**mro (Aldose 1-epimerase) in Acinetobacter baumannii**

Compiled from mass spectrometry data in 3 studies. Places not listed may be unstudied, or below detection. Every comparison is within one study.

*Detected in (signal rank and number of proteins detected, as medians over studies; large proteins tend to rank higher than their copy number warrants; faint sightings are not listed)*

- cultured cells; #320 of 1800 (3 studies, 280 to 430)

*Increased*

- Acinetobacter baumannii ATCC 19606 cells; xanthocillin X-resistant mutants vs wild type: 1.7× (n=4)

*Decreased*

- Acinetobacter baumannii ATCC 19606 cells; xanthocillin X vs DMSO: 1.5× (n=4)
- whole-cell lysates of Acinetobacter baumannii AB5075 grown in LB; surA skp degP triple knockout vs wild type: 2.4× (n=3)